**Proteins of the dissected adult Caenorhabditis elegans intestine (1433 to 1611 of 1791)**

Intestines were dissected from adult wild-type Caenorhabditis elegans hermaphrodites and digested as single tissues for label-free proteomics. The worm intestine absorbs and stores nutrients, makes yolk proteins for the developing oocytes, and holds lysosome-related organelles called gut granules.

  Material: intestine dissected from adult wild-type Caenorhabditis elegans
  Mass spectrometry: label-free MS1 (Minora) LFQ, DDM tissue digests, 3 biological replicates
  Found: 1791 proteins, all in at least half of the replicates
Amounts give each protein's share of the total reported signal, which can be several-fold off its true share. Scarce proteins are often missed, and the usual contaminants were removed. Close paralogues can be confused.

{"Rank": 1433, "Gene": "fars-1", "Protein": "phenylalanine--tRNA ligase", "Share (ppm)": 14}
{"Rank": 1434, "Gene": "lbp-5", "Protein": "Fatty acid-binding protein homolog 5", "Share (ppm)": 14}
{"Rank": 1435, "Gene": "K02D10.1", "Protein": "Putative NipSnap protein K02D10.1", "Share (ppm)": 14}
{"Rank": 1436, "Gene": "apb-1", "Protein": "AP complex subunit beta", "Share (ppm)": 14}
{"Rank": 1437, "Gene": "ttm-1", "Protein": "Zinc transporter ttm-1", "Share (ppm)": 14}
{"Rank": 1438, "Gene": "tag-196", "Protein": "Cathepsin F", "Share (ppm)": 14}
{"Rank": 1439, "Gene": "sams-4", "Protein": "Probable S-adenosylmethionine synthase 4", "Share (ppm)": 14}
{"Rank": 1440, "Gene": "snr-3", "Protein": "Probable small nuclear ribonucleoprotein Sm D1", "Share (ppm)": 14}
{"Rank": 1441, "Gene": "sql-1", "Protein": "Suppressor of gpa-3QL dye-filling defect", "Share (ppm)": 14}
{"Rank": 1442, "Gene": "adsl-1", "Protein": "Adenylosuccinate lyase", "Share (ppm)": 14}
{"Rank": 1443, "Gene": "pho-4", "Protein": "Intestinal acid PHOsphatase", "Share (ppm)": 14}
{"Rank": 1444, "Gene": "mrpl-24", "Protein": "Large ribosomal subunit protein uL24m", "Share (ppm)": 14}
{"Rank": 1445, "Gene": "CELE_Y94H6A.10", "Protein": "Ulp1 protease family, C-terminal catalytic domain containing protein", "Share (ppm)": 14}
{"Rank": 1446, "Gene": "lys-2", "Protein": "Lysozyme-like protein 2", "Share (ppm)": 14}
{"Rank": 1447, "Gene": "CELE_Y51A2D.18", "Protein": "MFS domain-containing protein", "Share (ppm)": 14}
{"Rank": 1448, "Gene": "lsm-7", "Protein": "Sm domain-containing protein", "Share (ppm)": 14}
{"Rank": 1449, "Gene": "cash-1", "Protein": "Striatin domain-containing protein", "Share (ppm)": 14}
{"Rank": 1450, "Gene": "gsy-1", "Protein": "Glycogen [starch] synthase", "Share (ppm)": 14}
{"Rank": 1451, "Gene": "mrps-17", "Protein": "Small ribosomal subunit protein uS17m", "Share (ppm)": 14}
{"Rank": 1452, "Gene": "CELE_F10E7.6", "Protein": "Uncharacterized protein", "Share (ppm)": 14}
{"Rank": 1453, "Gene": "inx-17", "Protein": "Innexin-17", "Share (ppm)": 14}
{"Rank": 1454, "Gene": "ppm-1.G", "Protein": "Protein phosphatase ppm-1.G", "Share (ppm)": 13}
{"Rank": 1455, "Gene": "CELE_M28.8", "Protein": "Protein tweety homolog", "Share (ppm)": 13}
{"Rank": 1456, "Gene": "arx-4", "Protein": "Probable actin-related protein 2/3 complex subunit 2", "Share (ppm)": 13}
{"Rank": 1457, "Gene": "CELE_F53G2.12", "Protein": "Complex1_LYR_dom domain-containing protein", "Share (ppm)": 13}
{"Rank": 1458, "Gene": "CELE_T10B5.7", "Protein": "Lipase_3 domain-containing protein", "Share (ppm)": 13}
{"Rank": 1459, "Gene": "gba-1", "Protein": "Putative glucosylceramidase 1", "Share (ppm)": 13}
{"Rank": 1460, "Gene": "B0495.9", "Protein": "Uncharacterized protein B0495.9", "Share (ppm)": 13}
{"Rank": 1461, "Gene": "swsn-1", "Protein": "SANT domain-containing protein", "Share (ppm)": 13}
{"Rank": 1462, "Gene": "ttr-41", "Protein": "TransThyretin-Related family domain", "Share (ppm)": 13}
{"Rank": 1463, "Gene": "nspg-9", "Protein": "Nematode Specific Peptide family", "Share (ppm)": 13}
{"Rank": 1464, "Gene": "arx-3", "Protein": "Actin-related protein 2/3 complex subunit", "Share (ppm)": 13}
{"Rank": 1465, "Gene": "map-2", "Protein": "Methionine aminopeptidase 2", "Share (ppm)": 13}
{"Rank": 1466, "Gene": "pcn-1", "Protein": "Proliferating cell nuclear antigen", "Share (ppm)": 13}
{"Rank": 1467, "Gene": "eif-6", "Protein": "Eukaryotic translation initiation factor 6", "Share (ppm)": 13}
{"Rank": 1468, "Gene": "ctsa-4.1", "Protein": "Serine carboxypeptidase ctsa-4.1", "Share (ppm)": 13}
{"Rank": 1469, "Gene": "romo-1", "Protein": "Reactive oxygen species modulator 1", "Share (ppm)": 13}
{"Rank": 1470, "Gene": "mrpl-37", "Protein": "Mitochondrial Ribosomal Protein, Large", "Share (ppm)": 13}
{"Rank": 1471, "Gene": "CELE_K07A1.10", "Protein": "Growth arrest and DNA damage-inducible proteins-interacting protein 1", "Share (ppm)": 13}
{"Rank": 1472, "Gene": "mppb-1", "Protein": "Mitochondrial-processing peptidase subunit beta", "Share (ppm)": 13}
{"Rank": 1473, "Gene": "CELE_F53H8.3", "Protein": "MFS domain-containing protein", "Share (ppm)": 13}
{"Rank": 1474, "Gene": "acl-14", "Protein": "PlsC domain-containing protein", "Share (ppm)": 13}
{"Rank": 1475, "Gene": "oac-20", "Protein": "NRF domain-containing protein", "Share (ppm)": 13}
{"Rank": 1476, "Gene": "ragc-1", "Protein": "RAs-related GTP binding protein C homolog", "Share (ppm)": 13}
{"Rank": 1477, "Gene": "ent-1", "Protein": "Equilibrative Nucleoside Transporter", "Share (ppm)": 13}
{"Rank": 1478, "Gene": "CELE_W09D10.4", "Protein": "Protein phosphatase", "Share (ppm)": 13}
{"Rank": 1479, "Gene": "lin-53", "Protein": "Probable histone-binding protein lin-53", "Share (ppm)": 13}
{"Rank": 1480, "Gene": "CELE_Y105E8A.2", "Protein": "MRH domain-containing protein", "Share (ppm)": 13}
{"Rank": 1481, "Gene": "snrp-200", "Protein": "U5 small nuclear ribonucleoprotein 200 kDa helicase", "Share (ppm)": 12}
{"Rank": 1482, "Gene": "uev-1", "Protein": "Ubiquitin-conjugating enzyme E2 variant 1", "Share (ppm)": 12}
{"Rank": 1483, "Gene": "sec-23", "Protein": "Protein transport protein SEC23", "Share (ppm)": 12}
{"Rank": 1484, "Gene": "glh-2", "Protein": "ATP-dependent RNA helicase glh-2", "Share (ppm)": 12}
{"Rank": 1485, "Gene": "CELE_Y39A1A.22", "Protein": "Xenotropic and polytropic retrovirus receptor 1 homolog", "Share (ppm)": 12}
{"Rank": 1486, "Gene": "hyl-2", "Protein": "Ceramide synthase hyl-2", "Share (ppm)": 12}
{"Rank": 1487, "Gene": "fis-2", "Protein": "FIS1-related protein fis-2", "Share (ppm)": 12}
{"Rank": 1488, "Gene": "Y47D3A.21", "Protein": "Density-regulated protein homolog", "Share (ppm)": 12}
{"Rank": 1489, "Gene": "acl-4", "Protein": "PlsC domain-containing protein", "Share (ppm)": 12}
{"Rank": 1490, "Gene": "F53E10.6", "Protein": "RRP15-like protein", "Share (ppm)": 12}
{"Rank": 1491, "Gene": "pfd-5", "Protein": "Probable prefoldin subunit 5", "Share (ppm)": 12}
{"Rank": 1492, "Gene": "sahd-1", "Protein": "Deoxynucleoside triphosphate triphosphohydrolase sahd-1", "Share (ppm)": 12}
{"Rank": 1493, "Gene": "rnp-5", "Protein": "RRM domain-containing protein", "Share (ppm)": 12}
{"Rank": 1494, "Gene": "cyp-33c9", "Protein": "CYtochrome P450 family", "Share (ppm)": 12}
{"Rank": 1495, "Gene": "C10G8.8", "Protein": "HABP4_PAI-RBP1 domain-containing protein", "Share (ppm)": 12}
{"Rank": 1496, "Gene": "aqp-1", "Protein": "AQuaPorin or aquaglyceroporin related", "Share (ppm)": 12}
{"Rank": 1497, "Gene": "eftu-2", "Protein": "Tr-type G domain-containing protein", "Share (ppm)": 12}
{"Rank": 1498, "Gene": "CELE_T28C6.7", "Protein": "Kinesin motor domain-containing protein", "Share (ppm)": 12}
{"Rank": 1499, "Gene": "scm-1", "Protein": "Secretory carrier-associated membrane protein", "Share (ppm)": 12}
{"Rank": 1500, "Gene": "yif-1", "Protein": "Protein YIF1", "Share (ppm)": 12}
{"Rank": 1501, "Gene": "fecl-1", "Protein": "FErroChelatase-Like", "Share (ppm)": 12}
{"Rank": 1502, "Gene": "srrt-1", "Protein": "Serrate RNA effector molecule homolog", "Share (ppm)": 12}
{"Rank": 1503, "Gene": "uda-1", "Protein": "Nucleoside-diphosphatase uda-1", "Share (ppm)": 12}
{"Rank": 1504, "Gene": "cchl-1", "Protein": "Probable holocytochrome-c-type synthase", "Share (ppm)": 12}
{"Rank": 1505, "Gene": "rpia-1", "Protein": "Probable-ribose 5-phosphate isomerase", "Share (ppm)": 12}
{"Rank": 1506, "Gene": "hgo-1", "Protein": "Homogentisate 1,2-dioxygenase", "Share (ppm)": 12}
{"Rank": 1507, "Gene": "attf-2", "Protein": "AT hook Transcription Factor family", "Share (ppm)": 12}
{"Rank": 1508, "Gene": "mrp-4", "Protein": "Multidrug resistance-associated protein 1", "Share (ppm)": 12}
{"Rank": 1509, "Gene": "T03F6.3", "Protein": "Glucosamine-6-phosphate deaminase", "Share (ppm)": 12}
{"Rank": 1510, "Gene": "CELE_H43E16.1", "Protein": "VWFA domain-containing protein", "Share (ppm)": 12}
{"Rank": 1511, "Gene": "C29F7.3", "Protein": "UMP-CMP kinase 1", "Share (ppm)": 12}
{"Rank": 1512, "Gene": "edc-4", "Protein": "FHA domain-containing protein", "Share (ppm)": 11}
{"Rank": 1513, "Gene": "clec-186", "Protein": "C-type LECtin", "Share (ppm)": 11}
{"Rank": 1514, "Gene": "mrps-35", "Protein": "MRP-S28 domain-containing protein", "Share (ppm)": 11}
{"Rank": 1515, "Gene": "ipgm-1", "Protein": "2,3-bisphosphoglycerate-independent phosphoglycerate mutase", "Share (ppm)": 11}
{"Rank": 1516, "Gene": "CELE_Y66D12A.13", "Protein": "MFS domain-containing protein", "Share (ppm)": 11}
{"Rank": 1517, "Gene": "clpp-1", "Protein": "ATP-dependent Clp protease proteolytic subunit 1, mitochondrial", "Share (ppm)": 11}
{"Rank": 1518, "Gene": "npp-20", "Protein": "Protein SEC13 homolog", "Share (ppm)": 11}
{"Rank": 1519, "Gene": "CELE_R05H5.3", "Protein": "Thioredoxin domain-containing protein", "Share (ppm)": 11}
{"Rank": 1520, "Gene": "skr-1", "Protein": "Skp1-related protein", "Share (ppm)": 11}
{"Rank": 1521, "Gene": "gfat-1", "Protein": "glutamine--fructose-6-phosphate transaminase (isomerizing)", "Share (ppm)": 11}
{"Rank": 1522, "Gene": "CELE_H40L08.1", "Protein": "UBX domain-containing protein", "Share (ppm)": 11}
{"Rank": 1523, "Gene": "B0513.4", "Protein": "Transposase", "Share (ppm)": 11}
{"Rank": 1524, "Gene": "CELE_Y97E10AR.6", "Protein": "BSD domain-containing protein", "Share (ppm)": 11}
{"Rank": 1525, "Gene": "kin-1", "Protein": "cAMP-dependent protein kinase catalytic subunit", "Share (ppm)": 11}
{"Rank": 1526, "Gene": "dhs-24", "Protein": "DeHydrogenases, Short chain", "Share (ppm)": 11}
{"Rank": 1527, "Gene": "CELE_F27C1.2", "Protein": "Copper transport protein", "Share (ppm)": 11}
{"Rank": 1528, "Gene": "mpst-1", "Protein": "Putative thiosulfate sulfurtransferase mpst-1", "Share (ppm)": 11}
{"Rank": 1529, "Gene": "cdr-1", "Protein": "CaDmium Responsive", "Share (ppm)": 11}
{"Rank": 1530, "Gene": "Y54E10A.10", "Protein": "Ribosome production factor 2 homolog", "Share (ppm)": 11}
{"Rank": 1531, "Gene": "odr-8", "Protein": "Ufm1-specific protease", "Share (ppm)": 11}
{"Rank": 1532, "Gene": "sftb-1", "Protein": "SF3b1 domain-containing protein", "Share (ppm)": 11}
{"Rank": 1533, "Gene": "tax-6", "Protein": "Serine/threonine-protein phosphatase 2B catalytic subunit", "Share (ppm)": 11}
{"Rank": 1534, "Gene": "CELE_W02D3.12", "Protein": "Succinate dehydrogenase assembly factor 4, mitochondrial", "Share (ppm)": 11}
{"Rank": 1535, "Gene": "C31C9.2", "Protein": "D-3-phosphoglycerate dehydrogenase", "Share (ppm)": 11}
{"Rank": 1536, "Gene": "CELE_E02H9.3", "Protein": "Peptidase M23", "Share (ppm)": 11}
{"Rank": 1537, "Gene": "cyp-25a1", "Protein": "CYtochrome P450 family", "Share (ppm)": 11}
{"Rank": 1538, "Gene": "ZK512.4", "Protein": "Signal recognition particle 9 kDa protein", "Share (ppm)": 11}
{"Rank": 1539, "Gene": "tufm-2", "Protein": "Elongation factor Tu, mitochondrial", "Share (ppm)": 11}
{"Rank": 1540, "Gene": "adss-1", "Protein": "Adenylosuccinate synthetase", "Share (ppm)": 11}
{"Rank": 1541, "Gene": "rpb-8", "Protein": "Probable DNA-directed RNA polymerases I, II, and III subunit RPABC3", "Share (ppm)": 11}
{"Rank": 1542, "Gene": "suox-1", "Protein": "sulfite oxidase", "Share (ppm)": 11}
{"Rank": 1543, "Gene": "lact-9", "Protein": "Beta-lactamase domain-containing protein", "Share (ppm)": 11}
{"Rank": 1544, "Gene": "mtp-18", "Protein": "Mitochondrial fission process protein 1", "Share (ppm)": 10}
{"Rank": 1545, "Gene": "sup-46", "Protein": "SUPpressor", "Share (ppm)": 10}
{"Rank": 1546, "Gene": "C26B2.7", "Protein": "Cytochrome c oxidase assembly protein COX20, mitochondrial", "Share (ppm)": 10}
{"Rank": 1547, "Gene": "xdh-1", "Protein": "xanthine dehydrogenase", "Share (ppm)": 10}
{"Rank": 1548, "Gene": "cars-1", "Protein": "cysteine--tRNA ligase", "Share (ppm)": 10}
{"Rank": 1549, "Gene": "skr-3", "Protein": "Skp1-related protein", "Share (ppm)": 10}
{"Rank": 1550, "Gene": "dnc-1", "Protein": "Dynactin subunit 1", "Share (ppm)": 10}
{"Rank": 1551, "Gene": "cey-1", "Protein": "CSD domain-containing protein", "Share (ppm)": 10}
{"Rank": 1552, "Gene": "dnj-16", "Protein": "J domain-containing protein", "Share (ppm)": 10}
{"Rank": 1553, "Gene": "let-70", "Protein": "Ubiquitin-conjugating enzyme E2 2", "Share (ppm)": 10}
{"Rank": 1554, "Gene": "znf-598", "Protein": "RING-type E3 ubiquitin transferase", "Share (ppm)": 10}
{"Rank": 1555, "Gene": "ife-1", "Protein": "Eukaryotic translation initiation factor 4E-1", "Share (ppm)": 10}
{"Rank": 1556, "Gene": "C35D10.1", "Protein": "ER membrane protein complex subunit 7 homolog", "Share (ppm)": 10}
{"Rank": 1557, "Gene": "spin-1", "Protein": "MFS domain-containing protein", "Share (ppm)": 9.9}
{"Rank": 1558, "Gene": "cpi-2", "Protein": "Cystatin cpi-2", "Share (ppm)": 9.9}
{"Rank": 1559, "Gene": "txl-1", "Protein": "ThioredoXin-Like", "Share (ppm)": 9.8}
{"Rank": 1560, "Gene": "nars-1", "Protein": "Asparagine--tRNA ligase, cytoplasmic", "Share (ppm)": 9.8}
{"Rank": 1561, "Gene": "ned-8", "Protein": "Ubiquitin-like protein NEDD8", "Share (ppm)": 9.8}
{"Rank": 1562, "Gene": "ver-3", "Protein": "Tyrosine-protein kinase receptor ver-3", "Share (ppm)": 9.8}
{"Rank": 1563, "Gene": "C49A9.2", "Protein": "Telo_bind domain-containing protein", "Share (ppm)": 9.7}
{"Rank": 1564, "Gene": "CELE_Y54H5A.1", "Protein": "CAF1C_H4-bd domain-containing protein", "Share (ppm)": 9.7}
{"Rank": 1565, "Gene": "syx-7", "Protein": "t-SNARE coiled-coil homology domain-containing protein", "Share (ppm)": 9.7}
{"Rank": 1566, "Gene": "dhs-12", "Protein": "DeHydrogenases, Short chain", "Share (ppm)": 9.6}
{"Rank": 1567, "Gene": "C24A3.4", "Protein": "Alpha-methylacyl-CoA racemase", "Share (ppm)": 9.6}
{"Rank": 1568, "Gene": "CELE_F55F8.2", "Protein": "ATP-dependent RNA helicase", "Share (ppm)": 9.6}
{"Rank": 1569, "Gene": "bca-1", "Protein": "Beta carbonic anhydrase 1", "Share (ppm)": 9.5}
{"Rank": 1570, "Gene": "mrpl-16", "Protein": "39S ribosomal protein L16, mitochondrial", "Share (ppm)": 9.4}
{"Rank": 1571, "Gene": "abhd-11.2", "Protein": "AB hydrolase-1 domain-containing protein", "Share (ppm)": 9.4}
{"Rank": 1572, "Gene": "txdc-9", "Protein": "Thioredoxin domain-containing protein 9", "Share (ppm)": 9.4}
{"Rank": 1573, "Gene": "clec-84", "Protein": "C-type lectin domain-containing protein", "Share (ppm)": 9.3}
{"Rank": 1574, "Gene": "uaf-1", "Protein": "Splicing factor U2AF 65 kDa subunit", "Share (ppm)": 9.3}
{"Rank": 1575, "Gene": "mrps-18.c", "Protein": "Mitochondrial Ribosomal Protein, Small", "Share (ppm)": 9.1}
{"Rank": 1576, "Gene": "ttr-45", "Protein": "TransThyretin-Related family domain", "Share (ppm)": 9}
{"Rank": 1577, "Gene": "glrx-3", "Protein": "Glutaredoxin 3", "Share (ppm)": 9}
{"Rank": 1578, "Gene": "C02B10.4", "Protein": "RRM domain-containing protein", "Share (ppm)": 9}
{"Rank": 1579, "Gene": "sur-7", "Protein": "SUppressor of activated let-60 Ras", "Share (ppm)": 9}
{"Rank": 1580, "Gene": "cdf-2", "Protein": "Cation Diffusion Facilitator family", "Share (ppm)": 8.9}
{"Rank": 1581, "Gene": "CELE_F13D11.4", "Protein": "3Beta_HSD domain-containing protein", "Share (ppm)": 8.9}
{"Rank": 1582, "Gene": "CELE_F10E7.5", "Protein": "Ribosome assembly factor mrt4", "Share (ppm)": 8.8}
{"Rank": 1583, "Gene": "did-2", "Protein": "Doa4-Independent Degradation, homologous to yeast Did2", "Share (ppm)": 8.8}
{"Rank": 1584, "Gene": "mvk-1", "Protein": "MeValonate Kinase", "Share (ppm)": 8.8}
{"Rank": 1585, "Gene": "CELE_F20G2.1", "Protein": "DeHydrogenases, Short chain", "Share (ppm)": 8.7}
{"Rank": 1586, "Gene": "dnj-21", "Protein": "Mitochondrial import inner membrane translocase subunit TIM14", "Share (ppm)": 8.7}
{"Rank": 1587, "Gene": "CELE_R08B4.3", "Protein": "Protein yippee-like", "Share (ppm)": 8.6}
{"Rank": 1588, "Gene": "CELE_T06A1.5", "Protein": "Glycosyltransferase family 92 protein", "Share (ppm)": 8.6}
{"Rank": 1589, "Gene": "skat-1", "Protein": "Probable amino acid transporter skat-1", "Share (ppm)": 8.6}
{"Rank": 1590, "Gene": "byn-1", "Protein": "Uncharacterized protein byn-1", "Share (ppm)": 8.6}
{"Rank": 1591, "Gene": "rnp-3", "Protein": "RNP (RRM RNA binding domain) containing", "Share (ppm)": 8.6}
{"Rank": 1592, "Gene": "CELE_Y37H2A.14", "Protein": "Transmembrane protein", "Share (ppm)": 8.5}
{"Rank": 1593, "Gene": "mrpl-18", "Protein": "Large ribosomal subunit protein uL18m", "Share (ppm)": 8.5}
{"Rank": 1594, "Gene": "CELE_R02F2.9", "Protein": "RF_PROK_I domain-containing protein", "Share (ppm)": 8.4}
{"Rank": 1595, "Gene": "Y53F4B.39", "Protein": "Beta-lactamase-like protein 2 homolog", "Share (ppm)": 8.3}
{"Rank": 1596, "Gene": "mrps-16", "Protein": "Small ribosomal subunit protein bS16m", "Share (ppm)": 8.3}
{"Rank": 1597, "Gene": "K11H12.1", "Protein": "Putative bolA-like protein K11H12.1", "Share (ppm)": 8.3}
{"Rank": 1598, "Gene": "abhd-3.1", "Protein": "Hydrolase_4 domain-containing protein", "Share (ppm)": 8.3}
{"Rank": 1599, "Gene": "cest-2.1", "Protein": "COesterase domain-containing protein", "Share (ppm)": 8.3}
{"Rank": 1600, "Gene": "ZK1098.4", "Protein": "Translation initiation factor eIF2B subunit alpha", "Share (ppm)": 8.2}
{"Rank": 1601, "Gene": "abcf-3", "Protein": "ABC transporter, class F", "Share (ppm)": 8.2}
{"Rank": 1602, "Gene": "aly-1", "Protein": "FoP_duplication domain-containing protein", "Share (ppm)": 8.2}
{"Rank": 1603, "Gene": "CELE_Y54E5A.5", "Protein": "Polysaccharide biosynthesis domain-containing protein", "Share (ppm)": 8.2}
{"Rank": 1604, "Gene": "drr-2", "Protein": "RRM domain-containing protein", "Share (ppm)": 8.2}
{"Rank": 1605, "Gene": "rmd-1", "Protein": "Regulator of microtubule dynamics protein 1", "Share (ppm)": 8.2}
{"Rank": 1606, "Gene": "sgk-1", "Protein": "Serine/threonine-protein kinase sgk-1", "Share (ppm)": 8.1}
{"Rank": 1607, "Gene": "K02F3.2", "Protein": "Probable calcium-binding mitochondrial carrier K02F3.2", "Share (ppm)": 8.1}
{"Rank": 1608, "Gene": "CELE_F32D8.5", "Protein": "Transmembrane protein 70 homolog, mitochondrial", "Share (ppm)": 8.1}
{"Rank": 1609, "Gene": "let-413", "Protein": "Protein Scribble homolog let-413", "Share (ppm)": 8}
{"Rank": 1610, "Gene": "arx-5", "Protein": "Probable actin-related protein 2/3 complex subunit 3", "Share (ppm)": 8}
{"Rank": 1611, "Gene": "CELE_F12E12.11", "Protein": "DeHydrogenases, Short chain", "Share (ppm)": 8}